## prodha (Proline dehydrogenase), Danio rerio [A0A8M1RHY4]

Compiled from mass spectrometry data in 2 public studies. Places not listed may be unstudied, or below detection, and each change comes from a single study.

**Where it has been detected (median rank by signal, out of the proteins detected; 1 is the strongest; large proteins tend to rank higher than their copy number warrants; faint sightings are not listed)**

ventricle	rank 2000 of 5000 (1 study)
atrium	rank 2500 of 5300 (1 study)
PAC2 cells	rank 2800 of 6400 (1 study)

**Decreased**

zebrafish PAC2 embryonic cell line cultured cells | day 14 (stationary phase) vs day 8 (exponential phase) | 1.6× (n=4)
zebrafish PAC2 embryonic cell line cultured cells | day 28 (late stationary phase) vs day 4 (early exponential phase) | 1.6× (n=3)